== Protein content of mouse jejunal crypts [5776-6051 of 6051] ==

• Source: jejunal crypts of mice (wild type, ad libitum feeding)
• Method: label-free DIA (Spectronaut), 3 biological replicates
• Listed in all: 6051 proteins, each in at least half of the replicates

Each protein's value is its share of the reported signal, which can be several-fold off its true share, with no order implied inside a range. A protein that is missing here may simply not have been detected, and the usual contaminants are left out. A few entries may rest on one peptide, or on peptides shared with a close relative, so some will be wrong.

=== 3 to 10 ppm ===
Abcb11 (Bile salt export pump); Abhd17c (Alpha/beta hydrolase domain-containing protein 17C); Actr5 (Actin-related protein 5); Acvr1b (Activin receptor type-1B); Adar (Double-stranded RNA-specific adenosine deaminase); Adck1 (AarF domain-containing protein kinase 1); Aff4 (AF4/FMR2 family member 4); Agrn (Agrin); Ak1 (Adenylate kinase isoenzyme 1); Aktip (AKT-interacting protein); Alas1 (5-aminolevulinate synthase, non-specific, mitochondrial); Alg13 (UDP-N-acetylglucosamine transferase subunit ALG13); Alg6 (Dolichyl pyrophosphate Man9GlcNAc2 alpha-1,3-glucosyltransferase).
Anapc2 (Anaphase-promoting complex subunit 2); Arap2 (Arf-GAP with Rho-GAP domain, ANK repeat and PH domain-containing protein 2); Arf1 (ADP-ribosylation factor 1); Arhgap11a (Rho GTPase-activating protein 11A); Aspa (Aspartoacylase); Atp7b (Copper-transporting ATPase 2); B3galt4 (Beta-1,3-galactosyltransferase 4); B4galt7 (Beta-1,4-galactosyltransferase 7); Basp1 (Brain acid soluble protein 1); Bcam (Basal cell adhesion molecule); Bloc1s1 (Biogenesis of lysosome-related organelles complex 1 subunit 1); Bltp1 (Bridge-like lipid transfer protein family member 1); Brat1 (Integrator complex assembly factor BRAT1).
Brd9 (Bromodomain-containing protein 9); Bst2 (Bone marrow stromal antigen 2); Btbd9 (BTB/POZ domain-containing protein 9); C4b (Complement C4-B); Cadm3 (Cell adhesion molecule 3); Ccdc91 (Coiled-coil domain-containing protein 91); Cd36 (Platelet glycoprotein 4); Cdca2 (Cell division cycle-associated protein 2); Cers5 (Ceramide synthase 5); Chd1l (Chromodomain-helicase-DNA-binding protein 1-like); Cldn23 (Claudin-23); Cnksr2/Cnksr3 (Connector enhancer of kinase suppressor of ras 2); Cox7b (Cytochrome c oxidase subunit 7B, mitochondrial).
Cpeb3/Cpeb2 (Cytoplasmic polyadenylation element-binding protein 3); Crcp (DNA-directed RNA polymerase III subunit RPC9); Ctdspl (CTD small phosphatase-like protein); Ctif (CBP80/20-dependent translation initiation factor); D2hgdh (D-2-hydroxyglutarate dehydrogenase, mitochondrial); Daglb (Diacylglycerol lipase-beta); Dcaf11 (DDB1- and CUL4-associated factor 11); Dcbld1 (Discoidin, CUB and LCCL domain-containing protein 1); Dennd3 (DENN domain-containing protein 3); Dhrsx (Polyprenol dehydrogenase); Dnajc17 (DnaJ homolog subfamily C member 17); Dock6 (Dedicator of cytokinesis protein 6); Eno3 (Beta-enolase).
Fam83d (Protein FAM83D); Ferry3 (FERRY endosomal RAB5 effector complex subunit 3); Fhl1 (Four and a half LIM domains protein 1); Fiz1 (Flt3-interacting zinc finger protein 1); Focad (Focadhesin); Fut2 (Galactoside alpha-(1,2)-fucosyltransferase 2); G6pc1 (Glucose-6-phosphatase catalytic subunit 1); Gins1 (DNA replication complex GINS protein PSF1); Git2 (ARF GTPase-activating protein GIT2); Grap2 (GRB2-related adaptor protein 2); Gtf2h3 (General transcription factor IIH subunit 3); Gtf2h5 (General transcription factor IIH subunit 5); Gxylt1 (Glucoside xylosyltransferase 1).
H2-Eb1 (H-2 class II histocompatibility antigen, E-B beta chain); Haus5 (HAUS augmin-like complex subunit 5); Heatr5a (HEAT repeat-containing protein 5A); Herpud2 (Homocysteine-responsive endoplasmic reticulum-resident ubiquitin-like domain member 2 protein); Hlcs (Biotin--protein ligase); Hmmr (Hyaluronan mediated motility receptor); Ino80 (Chromatin-remodeling ATPase INO80); Inpp5d (Phosphatidylinositol 3,4,5-trisphosphate 5-phosphatase 1); Ints2 (Integrator complex subunit 2); Iqsec1 (IQ motif and SEC7 domain-containing protein 1); Ireb2 (Iron-responsive element-binding protein 2); Irf8 (Interferon regulatory factor 8); Irs2 (Insulin receptor substrate 2).
Kctd10 (BTB/POZ domain-containing adapter for CUL3-mediated RhoA degradation protein 3); Kmt2a (Histone-lysine N-methyltransferase 2A); Lamb1 (Laminin subunit beta-1); Lamc1 (Laminin subunit gamma-1); Liph (Lipase member H); Lrp4 (Low-density lipoprotein receptor-related protein 4); Lysmd3 (LysM and putative peptidoglycan-binding domain-containing protein 3); Med11 (Mediator of RNA polymerase II transcription subunit 11); Mertk (Tyrosine-protein kinase Mer); Met (Hepatocyte growth factor receptor); Mif4gd (MIF4G domain-containing protein); Mprip (Myosin phosphatase Rho-interacting protein); Mpv17 (Mitochondrial inner membrane protein Mpv17).
mt-Co3 (Cytochrome c oxidase subunit 3); Mtmr3 (Phosphatidylinositol-3,5-bisphosphate 3-phosphatase MTMR3); Nbea (Neurobeachin); Ndel1 (Nuclear distribution protein nudE-like 1); Nek6 (Serine/threonine-protein kinase Nek6); Neo1 (Neogenin); Ninj1 (Ninjurin-1); Nsd3 (Histone-lysine N-methyltransferase NSD3); Nsun5 (28S rRNA (cytosine-C(5))-methyltransferase); Oas3 (2'-5'-oligoadenylate synthase 3); Optn (Optineurin); Osbpl10 (Oxysterol-binding protein-related protein 10); Osbpl11 (Oxysterol-binding protein-related protein 11).
Otud7b (OTU domain-containing protein 7B); Pcmtd1 (Protein-L-isoaspartate O-methyltransferase domain-containing protein 1); Pde4d (3',5'-cyclic-AMP phosphodiesterase 4D); Pea15 (Astrocytic phosphoprotein PEA-15); Pigb (GPI alpha-1,2-mannosyltransferase 3); Pign (GPI ethanolamine phosphate transferase 1); Pih1d1 (PIH1 domain-containing protein 1); Plpp1 (Phospholipid phosphatase 1); Pmf1 (Polyamine-modulated factor 1); Pnpla7 (Patatin-like phospholipase domain-containing protein 7); Pnpla8 (Calcium-independent phospholipase A2-gamma); Pole3 (DNA polymerase epsilon subunit 3); Pop4 (Ribonuclease P protein subunit p29).
Ptprj (Receptor-type tyrosine-protein phosphatase eta); Ptrh1 (Probable peptidyl-tRNA hydrolase); Pyroxd1 (Pyridine nucleotide-disulfide oxidoreductase domain-containing protein 1); Q9CPS8 (Small membrane A-kinase anchor protein); Rai14 (Ankycorbin); Rc3h1 (Roquin-1); Reg1 (Lithostathine-1); Rhof (Rho-related GTP-binding protein RhoF); Rnf149 (E3 ubiquitin-protein ligase RNF149); Rnf214 (RING finger protein 214); Rpap1 (RNA polymerase II-associated protein 1); Rps6kb2 (Ribosomal protein S6 kinase beta-2); Rpusd3 (Mitochondrial mRNA pseudouridine synthase Rpusd3).
Runx3 (Runt-related transcription factor 3); S100a14 (Protein S100-A14); Samd9l (Sterile alpha motif domain-containing protein 9-like); Scyl3 (Protein-associating with the carboxyl-terminal domain of ezrin); Serpinh1 (Serpin H1); Sgf29 (SAGA-associated factor 29); Slc16a7 (Monocarboxylate transporter 2); Slc18b1 (MFS-type transporter SLC18B1); Slc1a1 (Excitatory amino acid transporter 3); Slc5a8 (Sodium-coupled monocarboxylate transporter 1); Ssna1 (Microtubule nucleation factor SSNA1); Sst (Somatostatin); Stxbp1 (Syntaxin-binding protein 1).
Tbc1d24 (TBC1 domain family member 24); Tdp1 (Tyrosyl-DNA phosphodiesterase 1); Tgfb1i1 (Transforming growth factor beta-1-induced transcript 1 protein); Timeless (Protein timeless homolog); Tmcc3 (Transmembrane and coiled-coil domain protein 3); Tmem82 (Transmembrane protein 82); Tmem9 (Proton-transporting V-type ATPase complex assembly regulator TMEM9); Tnfrsf11a (Tumor necrosis factor receptor superfamily member 11A); Tnik (Traf2 and NCK-interacting protein kinase); Trex2 (Three prime repair exonuclease 2); Trio (Triple functional domain protein); Ttc17 (Tetratricopeptide repeat protein 17); Ttyh2 (Protein tweety homolog 2).
Ttyh3 (Protein tweety homolog 3); Txndc11 (Thioredoxin domain-containing protein 11); Ube2d1 (Ubiquitin-conjugating enzyme E2 D1); Ubr3 (E3 ubiquitin-protein ligase UBR3); Uhrf2 (E3 ubiquitin-protein ligase UHRF2); Uqcr11 (Cytochrome b-c1 complex subunit 10); Uros (Uroporphyrinogen-III synthase); Vps37b (Vacuolar protein sorting-associated protein 37B); Wdr89 (WD repeat-containing protein 89); Wrap53 (Telomerase Cajal body protein 1); Xxylt1 (Xyloside xylosyltransferase 1); Ydjc (Carbohydrate deacetylase); Zbtb33 (Transcriptional regulator Kaiso).
Zkscan3 (Zinc finger protein with KRAB and SCAN domains 3); Znf280d (Zinc finger protein 280D); Znf687 (Zinc finger protein 687).

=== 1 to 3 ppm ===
Abcc10 (ATP-binding cassette sub-family C member 10); Abhd4 ((Lyso)-N-acylphosphatidylethanolamine lipase); Actn3 (Alpha-actinin-3); Ankib1 (Ankyrin repeat and IBR domain-containing protein 1); Ap5b1 (AP-5 complex subunit beta-1); Atp10d (Phospholipid-transporting ATPase VD); Bin2 (Bridging integrator 2); Cd151 (CD151 antigen); Cdc42ep1 (Cdc42 effector protein 1); Cdk18 (Cyclin-dependent kinase 18).
Cdk2ap1 (Cyclin-dependent kinase 2-associated protein 1); Cpeb4 (Cytoplasmic polyadenylation element-binding protein 4); Crb3 (Protein crumbs homolog 3); Crebbp (Histone lysine acetyltransferase CREBBP); Cttnbp2nl (CTTNBP2 N-terminal-like protein); Cyp39a1 (24-hydroxycholesterol 7-alpha-hydroxylase); Dalrd3 (DALR anticodon-binding domain-containing protein 3); Dhps (Deoxyhypusine synthase); Dnm3 (Dynamin-3); Dop1b (Protein DOP1B).
Dusp12 (Dual specificity protein phosphatase 12); E2f4 (Transcription factor E2F4); Fam135a (Protein FAM135A); Gk5 (Glycerol kinase 5); Gpsm2 (G-protein-signaling modulator 2); Gucy1a1 (Guanylate cyclase soluble subunit alpha-1); Heatr6 (HEAT repeat-containing protein 6); Hltf (Helicase-like transcription factor); Ighmbp2 (DNA-binding protein SMUBP-2); Ing1 (Inhibitor of growth protein 1).
Kansl3 (KAT8 regulatory NSL complex subunit 3); Khnyn (Protein KHNYN); Kmt5a (N-lysine methyltransferase KMT5A); Leprot (Leptin receptor gene-related protein); Lrrc75a (Leucine-rich repeat-containing protein 75A); Manbal (Protein MANBAL); Map3k2 (Mitogen-activated protein kinase kinase kinase 2); Marchf6 (E3 ubiquitin-protein ligase MARCHF6); Mfap4 (Microfibril-associated glycoprotein 4); Mgat4b (Alpha-1,3-mannosyl-glycoprotein 4-beta-N-acetylglucosaminyltransferase B).
Mitd1 (MIT domain-containing protein 1); Mocos (Molybdenum cofactor sulfurase); Mtfmt (Methionyl-tRNA formyltransferase, mitochondrial); Noxo1 (NADPH oxidase organizer 1); Nt5c2 (Cytosolic purine 5'-nucleotidase); Nt5e (5'-nucleotidase); Pde8b (High affinity cAMP-specific and IBMX-insensitive 3',5'-cyclic phosphodiesterase 8B); Pik3ap1 (Phosphoinositide 3-kinase adapter protein 1); Plch1 (1-phosphatidylinositol 4,5-bisphosphate phosphodiesterase eta-1); Plekhg6 (Pleckstrin homology domain-containing family G member 6).
Polg (DNA polymerase subunit gamma-1); Postn (Periostin); Ppp4r3b (Serine/threonine-protein phosphatase 4 regulatory subunit 3B); Prelp (Prolargin); Prr14 (Proline-rich protein 14); Prss30 (Serine protease 30); Q8C5K5 (Uncharacterized protein CXorf38 homolog); Rasef (Ras and EF-hand domain-containing protein homolog); Rchy1 (RING finger and CHY zinc finger domain-containing protein 1); Retreg2 (Reticulophagy regulator 2).
Rragd (Ras-related GTP-binding protein D); Scgn (Secretagogin); Scrn3 (Secernin-3); Sdr42e1 (Short-chain dehydrogenase/reductase family 42E member 1); Sft2d2 (Vesicle transport protein SFT2B); Shcbp1 (SHC SH2 domain-binding protein 1); Sidt1 (SID1 transmembrane family member 1); Sirt6 (NAD-dependent protein deacylase sirtuin-6); Sirt7 (NAD-dependent protein deacetylase sirtuin-7); Slc5a11 (Sodium/myo-inositol cotransporter 2).
Smarcal1 (SWI/SNF-related matrix-associated actin-dependent regulator of chromatin subfamily A-like protein 1); Smim14 (Small integral membrane protein 14); Stk11ip (Serine/threonine-protein kinase 11-interacting protein); Taf2 (Transcription initiation factor TFIID subunit 2); Tasor (Protein TASOR); Tbc1d25 (TBC1 domain family member 25); Tent4b (Terminal nucleotidyltransferase 4B); Themis3 (Protein THEMIS3); Tmem143 (Transmembrane protein 143); Tmem98 (Transmembrane protein 98).
Tmigd1 (Transmembrane and immunoglobulin domain-containing protein 1); Tusc3 (Dolichyl-diphosphooligosaccharide--protein glycosyltransferase subunit TUSC3); U2af1l4 (Splicing factor U2AF 26 kDa subunit); Ubxn2a (UBX domain-containing protein 2A); Was (Actin nucleation-promoting factor WAS); Zdhhc17 (Palmitoyltransferase ZDHHC17); Zmym3 (Zinc finger MYM-type protein 3); Znf146 (Zinc finger protein OZF); Znf330 (Zinc finger protein 330); Zyg11b (Protein zyg-11 homolog B).

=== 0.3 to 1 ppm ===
Arl14 (ADP-ribosylation factor-like protein 14); Dolpp1 (Dolichyldiphosphatase 1); Fam241a (Uncharacterized protein FAM241A); Ggcx (Vitamin K-dependent gamma-carboxylase); Klhl22 (Kelch-like protein 22); Mapkapk2 (MAP kinase-activated protein kinase 2); Mgrn1 (E3 ubiquitin-protein ligase MGRN1); Mindy2 (Ubiquitin carboxyl-terminal hydrolase MINDY-2); Pcnx3 (Pecanex-like protein 3); Shank2 (SH3 and multiple ankyrin repeat domains protein 2); Slc16a3 (Monocarboxylate transporter 4); Slc23a2 (Solute carrier family 23 member 2); Ttf1 (Transcription termination factor 1); Vezt (Vezatin).